**Oryza sativa Os06g0214800 – Os06g0214800 protein**

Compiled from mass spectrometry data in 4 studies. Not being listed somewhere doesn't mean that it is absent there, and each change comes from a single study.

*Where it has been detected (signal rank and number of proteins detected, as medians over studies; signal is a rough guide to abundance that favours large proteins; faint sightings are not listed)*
  shoot [rank 730 of 4300 (1 study)]
  shoot (Oryza sativa with Rhizoctonia solani) [rank 790 of 4300 (1 study)]
  seedling [rank 2300 of 4200 (1 study)]
  leaf [rank 3000 of 6800 (2 studies, 1900 to 4100)]